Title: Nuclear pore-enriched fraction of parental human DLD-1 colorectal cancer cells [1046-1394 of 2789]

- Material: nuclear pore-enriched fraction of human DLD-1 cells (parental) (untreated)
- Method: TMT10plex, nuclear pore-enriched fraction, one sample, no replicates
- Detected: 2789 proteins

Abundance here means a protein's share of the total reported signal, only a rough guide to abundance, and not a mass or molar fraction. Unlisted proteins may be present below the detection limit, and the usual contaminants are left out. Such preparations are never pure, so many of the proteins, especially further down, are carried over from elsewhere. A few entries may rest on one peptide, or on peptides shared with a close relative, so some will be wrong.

- FARSA: 130 ppm, usual location: cytoplasm
- TRMT1L: 130 ppm, usual location: nucleus and nucleolus
- WASL: 130 ppm, usual location: cytoplasm and cytoskeleton
- ARL6IP4: 130 ppm, usual location: nucleus and nucleolus
- LIG1: 130 ppm, usual location: nucleus
- CSNK1G3: 130 ppm, usual location: cytoplasm
- DOCK8: 130 ppm, usual location: cytoplasm and cell membrane
- TNS3: 130 ppm, usual location: cell junction and focal adhesion
- HMGN1: 130 ppm, usual location: nucleus and cytoplasm
- CALR: 130 ppm, usual location: endoplasmic reticulum and cytoplasm
- CSNK1A1: 130 ppm, usual location: cytoplasm and cytoskeleton
- CFL1: 130 ppm, usual location: nucleus and cytoplasm
- SLAIN2: 130 ppm, usual location: cytoplasm and cytoskeleton
- PRC1: 130 ppm, usual location: nucleus and cytoplasm
- ALDH16A1: 130 ppm
- FHL2: 130 ppm, usual location: cytoplasm and nucleus
- SRCAP: 130 ppm, usual location: nucleus
- CHD9: 130 ppm, usual location: cytoplasm and nucleus
- MED8: 130 ppm, usual location: nucleus
- ANK3: 130 ppm, usual location: cytoplasm and cytoskeleton
- RPL18: 130 ppm, usual location: cytoplasm and cytosol
- DDX52: 130 ppm, usual location: nucleus and nucleolus
- HPF1: 130 ppm, usual location: chromosome and nucleus
- EIF3D: 130 ppm, usual location: cytoplasm
- DSC2: 130 ppm, usual location: cell membrane and cell junction
- RPL7A: 130 ppm, usual location: cytoplasm
- SYTL2: 130 ppm, usual location: cytoplasm and cell membrane
- NSRP1: 130 ppm, usual location: nucleus
- NKTR: 130 ppm, usual location: cell membrane
- PHRF1: 130 ppm
- DDX42: 130 ppm, usual location: cytoplasm and nucleus
- GSK3B: 130 ppm, usual location: cytoplasm and nucleus
- VDAC3: 120 ppm, usual location: mitochondrion and membrane
- RPL9: 120 ppm, usual location: cytoplasm
- TFRC: 120 ppm, usual location: cell membrane and melanosome
- URB1: 120 ppm, usual location: nucleus and nucleolus
- BAP1: 120 ppm, usual location: cytoplasm and nucleus
- WAPL: 120 ppm, usual location: nucleus and chromosome
- CRNKL1: 120 ppm, usual location: nucleus
- CANX: 120 ppm, usual location: endoplasmic reticulum and mitochondrion
- RRP12: 120 ppm, usual location: nucleus and nucleolus
- GLE1: 120 ppm, usual location: nucleus and cytoplasm
- MORF4L2: 120 ppm, usual location: nucleus
- SNRPA1: 120 ppm, usual location: nucleus
- LYN: 120 ppm, usual location: cell membrane and nucleus
- WDR20: 120 ppm, usual location: cytoplasm and nucleus
- TRIP12: 120 ppm, usual location: nucleus and nucleoplasm
- ZDHHC5: 120 ppm, usual location: cell membrane and synapse
- YTHDC1: 120 ppm, usual location: nucleus
- PPFIBP1: 120 ppm, usual location: cytoplasm and cell cortex
- PAXIP1: 120 ppm, usual location: nucleus and chromosome
- CIZ1: 120 ppm, usual location: nucleus
- ZFC3H1: 120 ppm, usual location: nucleus
- CACTIN: 120 ppm, usual location: nucleus and cytoplasm
- RBMXL1: 120 ppm, usual location: nucleus
- HNRNPUL2: 120 ppm, usual location: nucleus
- PIK3C2A: 120 ppm, usual location: cell membrane and cytoplasmic vesicle
- PTPN2: 120 ppm, usual location: endoplasmic reticulum and nucleus
- MDC1: 120 ppm, usual location: nucleus and chromosome
- MPG: 120 ppm, usual location: cytoplasm and mitochondrion
- GTF2F1: 120 ppm, usual location: nucleus
- CPSF3: 120 ppm, usual location: nucleus
- RBM8A: 120 ppm, usual location: nucleus and cytoplasm
- HSPA4: 120 ppm, usual location: cytoplasm
- SKP1: 120 ppm
- EIF4G1: 120 ppm, usual location: cytoplasm and nucleus
- SENP1: 120 ppm, usual location: nucleus and cytoplasm
- ARHGEF2: 120 ppm, usual location: cytoplasm and cytoskeleton
- KNOP1: 120 ppm, usual location: nucleus and nucleolus
- NHSL3: 120 ppm
- RPL21: 120 ppm, usual location: cytoplasm and cytosol
- ABCF2: 120 ppm
- DIS3: 120 ppm, usual location: cytoplasm and nucleus
- PPIL2: 120 ppm, usual location: nucleus
- EXOSC3: 120 ppm, usual location: cytoplasm and nucleus
- PUM3: 120 ppm, usual location: nucleus and nucleolus
- POLDIP3: 120 ppm, usual location: nucleus and cytoplasm
- HNRNPH3: 120 ppm, usual location: nucleus
- CWC15: 120 ppm, usual location: nucleus
- PODXL: 120 ppm, usual location: apical cell membrane and cell projection
- RPN2: 120 ppm, usual location: endoplasmic reticulum
- NFX1: 120 ppm, usual location: nucleus
- BICRA: 120 ppm, usual location: nucleus
- DHX16: 120 ppm, usual location: nucleus and nucleoplasm
- SLC25A3: 120 ppm, usual location: mitochondrion
- TPP2: 120 ppm, usual location: cytoplasm and nucleus
- TFCP2: 110 ppm, usual location: nucleus
- ZHX2: 110 ppm, usual location: nucleus
- RPS14: 110 ppm, usual location: cytoplasm and nucleus
- FAM83D: 110 ppm, usual location: cytoplasm and cytoskeleton
- VPS72: 110 ppm, usual location: nucleus
- UTRN: 110 ppm, usual location: postsynaptic cell membrane and cytoplasm
- ATF7IP: 110 ppm, usual location: nucleus
- ALPP: 110 ppm, usual location: cell membrane
- PDE4DIP: 110 ppm, usual location: Golgi and cytoplasm
- SORBS2: 110 ppm, usual location: cytoplasm and perinuclear region
- JADE3: 110 ppm
- DHX8: 110 ppm, usual location: nucleus
- SNRPB2: 110 ppm, usual location: nucleus
- RPS8: 110 ppm, usual location: cytoplasm and membrane
- CLTB: 110 ppm, usual location: cytoplasmic vesicle membrane and membrane
- DHX38: 110 ppm, usual location: nucleus
- SPTY2D1: 110 ppm, usual location: nucleus and nucleolus
- SIN3B: 110 ppm, usual location: nucleus
- CDC20: 110 ppm, usual location: cytoplasm and cytoskeleton
- SRSF2: 110 ppm, usual location: nucleus and nucleoplasm
- RB1: 110 ppm, usual location: nucleus and cytoplasm
- S100A10: 110 ppm
- TACSTD2: 110 ppm, usual location: membrane
- CCT8: 110 ppm, usual location: cytoplasm and cytoskeleton
- NUMB: 110 ppm, usual location: cell membrane and endosome membrane
- CCDC50: 110 ppm, usual location: cytoplasm
- PDLIM2: 110 ppm, usual location: cytoplasm and nucleus
- RPS18: 110 ppm, usual location: cytoplasm
- SLU7: 110 ppm, usual location: nucleus and cytoplasm
- WIPF2: 110 ppm, usual location: cytoplasm and cytoskeleton
- TNRC18: 110 ppm
- ABRAXAS1: 110 ppm, usual location: nucleus
- WDR48: 110 ppm, usual location: nucleus and cytoplasm
- SETD2: 110 ppm, usual location: nucleus and chromosome
- PPP1R12C: 110 ppm, usual location: cytoplasm and cytoskeleton
- EML3: 110 ppm, usual location: cytoplasm and cytoskeleton
- LARS1: 110 ppm, usual location: cytoplasm
- DHX33: 110 ppm, usual location: nucleus and nucleolus
- WDR46: 110 ppm, usual location: nucleus and nucleolus
- POLR1C: 110 ppm, usual location: nucleus and nucleolus
- DDX41: 100 ppm, usual location: nucleus and cytoplasm
- LRRFIP1: 100 ppm, usual location: nucleus and cytoplasm
- RING1: 100 ppm, usual location: nucleus
- CTSD: 100 ppm, usual location: lysosome and melanosome
- KIF14: 100 ppm, usual location: nucleus and cytoplasm
- PRKCI: 100 ppm, usual location: cytoplasm and membrane
- STEEP1: 100 ppm, usual location: cytoplasm and endoplasmic reticulum
- PAK4: 100 ppm, usual location: cytoplasm
- NCBP3: 100 ppm, usual location: nucleus and cytoplasm
- RPS15: 100 ppm, usual location: cytoplasm
- NUP85: 100 ppm, usual location: nucleus and nuclear pore complex
- KIDINS220: 100 ppm, usual location: membrane and late endosome
- TRA2A: 100 ppm, usual location: nucleus
- BRMS1L: 100 ppm, usual location: nucleus
- TRAF4: 100 ppm, usual location: cytoplasm and nucleus
- TSR1: 100 ppm, usual location: nucleus and nucleolus
- LZTS2: 100 ppm, usual location: cytoplasm and cytoskeleton
- ZCCHC9: 100 ppm, usual location: nucleus and nucleolus
- LRRC47: 100 ppm
- CCT3: 100 ppm, usual location: cytoplasm
- PHGDH: 100 ppm
- EPB41L1: 100 ppm, usual location: cytoplasm and cytoskeleton
- RBM12B: 100 ppm
- PHC3: 100 ppm, usual location: nucleus
- YEATS4: 100 ppm, usual location: nucleus
- CAD: 100 ppm, usual location: cytoplasm and nucleus
- PELP1: 100 ppm, usual location: nucleus and nucleolus
- RPS20: 100 ppm, usual location: cytoplasm
- EEFSEC: 100 ppm, usual location: cytoplasm and nucleus
- ATP6V1B2: 100 ppm, usual location: apical cell membrane and melanosome
- RPS23: 100 ppm, usual location: cytoplasm and cytosol
- RPL12: 100 ppm, usual location: cytoplasm
- GANAB: 100 ppm, usual location: endoplasmic reticulum and Golgi
- REXO4: 100 ppm, usual location: nucleus and nucleolus
- SRGAP1: 100 ppm
- FXR2: 100 ppm, usual location: cytoplasm and cytoplasmic ribonucleoprotein granule
- CALD1: 100 ppm, usual location: cytoplasm and cytoskeleton
- SAP130: 100 ppm, usual location: nucleus
- BCCIP: 100 ppm, usual location: nucleus and cytoplasm
- POLA1: 100 ppm, usual location: nucleus and cytoplasm
- NHERF1: 99 ppm, usual location: cytoplasm and apical cell membrane
- EPC1: 99 ppm, usual location: nucleus and cytoplasm
- SNRPD2: 99 ppm, usual location: cytoplasm and cytosol
- SNRPF: 99 ppm, usual location: cytoplasm and cytosol
- ZBTB33: 98 ppm, usual location: nucleus and cytoplasm
- CEP350: 98 ppm, usual location: cytoplasm and cytoskeleton
- HMGN3: 98 ppm, usual location: nucleus
- EXOSC1: 98 ppm, usual location: nucleus and nucleolus
- ALKBH5: 98 ppm, usual location: nucleus
- ELAVL1: 98 ppm, usual location: cytoplasm and nucleus
- CYCS: 98 ppm, usual location: mitochondrion
- LIN7C: 98 ppm, usual location: cell membrane and basolateral cell membrane
- PALLD: 98 ppm, usual location: cytoplasm and cytoskeleton
- PICALM: 98 ppm, usual location: cell membrane and membrane
- NOSIP: 98 ppm, usual location: cytoplasm and nucleus
- CEP128: 97 ppm, usual location: cytoplasm and cytoskeleton
- SH3PXD2B: 97 ppm, usual location: cytoplasm and cell projection
- CEP250: 97 ppm, usual location: cytoplasm and perinuclear region
- PHC2: 97 ppm, usual location: nucleus
- SPOUT1: 97 ppm, usual location: cytoplasm and cytoskeleton
- ADNP2: 97 ppm, usual location: nucleus
- PCLAF: 96 ppm, usual location: nucleus and cytoplasm
- PAWR: 96 ppm, usual location: cytoplasm and nucleus
- PHLDB1: 96 ppm
- BYSL: 96 ppm, usual location: cytoplasm and nucleus
- TOPBP1: 96 ppm, usual location: nucleus and chromosome
- NCAPD2: 96 ppm, usual location: nucleus and cytoplasm
- PPIE: 96 ppm, usual location: nucleus
- CYFIP1: 96 ppm, usual location: cytoplasm and perinuclear region
- CDK13: 96 ppm, usual location: nucleus
- HDGFL2: 96 ppm, usual location: nucleus and cytoplasm
- ZZZ3: 96 ppm, usual location: nucleus
- CDCA8: 95 ppm, usual location: nucleus and nucleolus
- SLX4: 95 ppm, usual location: nucleus
- FAM98B: 95 ppm, usual location: nucleus and cytoplasm
- ERH: 95 ppm, usual location: nucleus
- PHF10: 95 ppm, usual location: nucleus
- HMGXB4: 95 ppm, usual location: nucleus
- RRP7A: 95 ppm, usual location: nucleus and nucleolus
- EPS8L3: 95 ppm, usual location: cytoplasm
- PES1: 94 ppm, usual location: nucleus and nucleolus
- YWHAZ: 94 ppm, usual location: cytoplasm and melanosome
- ETF1: 94 ppm, usual location: cytoplasm
- PYCR1: 94 ppm, usual location: mitochondrion
- ZNF280D: 94 ppm, usual location: nucleus
- TKT: 93 ppm
- IBTK: 93 ppm, usual location: cytoplasm and membrane
- PPP1R8: 93 ppm, usual location: nucleus and cytoplasm
- PFN1: 93 ppm, usual location: cytoplasm and cytoskeleton
- DDOST: 93 ppm, usual location: endoplasmic reticulum
- NFIB: 93 ppm, usual location: nucleus
- BRPF3: 93 ppm, usual location: nucleus
- SETD3: 93 ppm, usual location: cytoplasm and nucleus
- ANAPC7: 93 ppm, usual location: cytoplasm and cytoskeleton
- DARS2: 92 ppm, usual location: mitochondrion
- AKAP17A: 92 ppm, usual location: nucleus
- PDIA3: 92 ppm, usual location: endoplasmic reticulum and melanosome
- PATZ1: 92 ppm, usual location: nucleus
- GNL2: 92 ppm, usual location: nucleus and nucleolus
- SFSWAP: 92 ppm, usual location: nucleus
- TUFM: 92 ppm, usual location: mitochondrion
- UCHL5: 92 ppm, usual location: cytoplasm and nucleus
- EPS8L2: 91 ppm, usual location: cytoplasm and cell projection
- MED25: 91 ppm, usual location: nucleus
- ZNF516: 91 ppm, usual location: nucleus
- DDX10: 91 ppm, usual location: cytoplasm and nucleus
- BLM: 91 ppm, usual location: nucleus
- MED29: 91 ppm, usual location: nucleus
- DNAJC9: 91 ppm, usual location: nucleus and cytoplasm
- ATP2A2: 90 ppm, usual location: endoplasmic reticulum and sarcoplasmic reticulum membrane
- KPNA2: 90 ppm, usual location: cytoplasm and nucleus
- L3MBTL2: 90 ppm, usual location: nucleus
- LSM14A: 90 ppm, usual location: cytoplasm and p-body
- KNL1: 90 ppm, usual location: nucleus and chromosome
- BCOR: 90 ppm, usual location: nucleus
- POGLUT1: 90 ppm, usual location: endoplasmic reticulum
- STAU1: 90 ppm, usual location: cytoplasm and rough endoplasmic reticulum
- RCOR3: 90 ppm, usual location: nucleus
- SAMD9: 89 ppm, usual location: cytoplasm
- CDK8: 89 ppm, usual location: nucleus
- RAD18: 89 ppm, usual location: nucleus and cytoplasm
- CAMSAP1: 89 ppm, usual location: cytoplasm and cytoskeleton
- SIRT6: 89 ppm, usual location: nucleus and chromosome
- LRIF1: 88 ppm, usual location: chromosome and nucleus
- RIOX2: 88 ppm, usual location: nucleus and nucleolus
- RPL7: 88 ppm, usual location: cytoplasm
- RPL29: 88 ppm, usual location: cytoplasm
- TUBA1C: 87 ppm, usual location: cytoplasm and cytoskeleton
- ABCC4: 87 ppm, usual location: basolateral cell membrane and apical cell membrane
- SYNE2: 87 ppm, usual location: nucleus and sarcoplasmic reticulum membrane
- STRAP: 87 ppm, usual location: cytoplasm and nucleus
- PRR12: 87 ppm, usual location: nucleus and postsynaptic density
- L3MBTL3: 87 ppm, usual location: nucleus
- EMSY: 87 ppm, usual location: nucleus
- EDC3: 86 ppm, usual location: cytoplasm and p-body
- BANP: 86 ppm, usual location: nucleus and cytoplasm
- SEPTIN6: 86 ppm, usual location: cytoplasm and cytoskeleton
- BUD13: 86 ppm, usual location: nucleus
- ABI2: 86 ppm, usual location: cytoplasm and nucleus
- SRCIN1: 86 ppm, usual location: cytoplasm and cytoskeleton
- ASAP1: 86 ppm, usual location: cytoplasm and membrane
- RNF169: 86 ppm, usual location: chromosome and nucleus
- ENO1: 86 ppm, usual location: cytoplasm and cell membrane
- NUP42: 86 ppm, usual location: nucleus and nuclear pore complex
- AP3M1: 86 ppm, usual location: Golgi and cytoplasmic vesicle membrane
- ZMYM1: 86 ppm, usual location: nucleus
- PCBP2: 86 ppm, usual location: nucleus and cytoplasm
- DHX36: 86 ppm, usual location: nucleus and cytoplasm
- PYM1: 85 ppm, usual location: cytoplasm and nucleus
- GTPBP4: 85 ppm, usual location: nucleus and nucleolus
- KIAA1671: 85 ppm
- CENPB: 85 ppm, usual location: nucleus and chromosome
- AGO2: 85 ppm, usual location: cytoplasm and p-body
- WDR6: 85 ppm, usual location: cytoplasm
- CAVIN1: 85 ppm, usual location: membrane and caveola
- NCOR2: 85 ppm, usual location: nucleus
- KANSL3: 85 ppm, usual location: nucleus and mitochondrion
- SMN1: 85 ppm, usual location: nucleus and gem
- RPL18A: 85 ppm, usual location: cytoplasm
- WDR70: 84 ppm
- DNTTIP1: 84 ppm, usual location: nucleus
- RPS10: 84 ppm, usual location: cytoplasm and nucleus
- RPS5: 84 ppm, usual location: cytoplasm and nucleus
- TDRD3: 84 ppm, usual location: cytoplasm and nucleus
- CDK9: 84 ppm, usual location: nucleus and cytoplasm
- RSRC1: 84 ppm, usual location: nucleus and cytoplasm
- ZHX1: 84 ppm, usual location: nucleus
- DNAJB11: 84 ppm, usual location: endoplasmic reticulum
- SHOC2: 84 ppm, usual location: cytoplasm and nucleus
- LBR: 83 ppm, usual location: nucleus and endoplasmic reticulum
- CPVL: 83 ppm
- CLU: 83 ppm, usual location: secreted and cytoplasm
- PRNP: 83 ppm, usual location: cell membrane and Golgi
- HNRNPF: 83 ppm, usual location: nucleus and nucleoplasm
- LUC7L: 83 ppm
- PABPN1: 83 ppm, usual location: nucleus and cytoplasm
- PPP1CB: 82 ppm, usual location: cytoplasm and nucleus
- HMG20A: 82 ppm, usual location: nucleus
- POLE3: 82 ppm, usual location: nucleus
- FMNL2: 82 ppm, usual location: cytoplasm
- GTF2E1: 82 ppm, usual location: nucleus
- FAM76B: 82 ppm, usual location: nucleus
- TP53BP2: 82 ppm, usual location: cytoplasm and perinuclear region
- CEP135: 82 ppm, usual location: cytoplasm and cytoskeleton
- SUPT20H: 82 ppm, usual location: nucleus
- VARS1: 81 ppm
- PHF14: 81 ppm, usual location: nucleus and chromosome
- MRGBP: 81 ppm, usual location: nucleus
- RPS27A: 81 ppm, usual location: cytoplasm and nucleus
- CKAP2: 81 ppm, usual location: cytoplasm and cytoskeleton
- ATP8B1: 81 ppm, usual location: cell membrane and apical cell membrane
- INO80: 81 ppm, usual location: cytoplasm and nucleus
- SF3B4: 81 ppm, usual location: nucleus
- SETDB1: 81 ppm, usual location: nucleus and cytoplasm
- NCOR1: 81 ppm, usual location: nucleus
- COLGALT1: 80 ppm, usual location: endoplasmic reticulum
- ZNF644: 80 ppm, usual location: nucleus
- RNGTT: 80 ppm, usual location: nucleus
- TWF1: 80 ppm, usual location: cytoplasm and cytoskeleton
- EIF5A: 79 ppm, usual location: cytoplasm and nucleus
- TRIM2: 79 ppm, usual location: cytoplasm
- KLHL7: 79 ppm, usual location: nucleus and cytoplasm
- BSG: 79 ppm, usual location: melanosome and cell membrane
- INTS3: 79 ppm, usual location: nucleus and cytoplasm
- CORO7: 79 ppm, usual location: Golgi and cytoplasmic vesicle
- YBX1: 79 ppm, usual location: cytoplasm and nucleus
- DLD: 79 ppm, usual location: mitochondrion and nucleus
- CDKN2AIP: 79 ppm, usual location: nucleus and nucleoplasm
- FBXO11: 79 ppm, usual location: nucleus and chromosome
- PSMD1: 79 ppm
- SNU13: 79 ppm, usual location: nucleus and nucleolus
- CCNK: 79 ppm, usual location: nucleus
- SUDS3: 79 ppm, usual location: nucleus
- RPS12: 78 ppm, usual location: cytoplasm and nucleus
- TTF2: 78 ppm, usual location: cytoplasm and nucleus
- MAP4K3: 78 ppm
- MBD3: 78 ppm, usual location: nucleus and chromosome
- THBS1: 78 ppm, usual location: secreted and cell surface
- BABAM2: 77 ppm, usual location: cytoplasm and nucleus
- TARDBP: 77 ppm, usual location: nucleus and cytoplasm
- HADHB: 77 ppm, usual location: mitochondrion and endoplasmic reticulum
- RPS7: 77 ppm, usual location: cytoplasm and cytoskeleton
- KLC2: 77 ppm, usual location: cytoplasm and cytoskeleton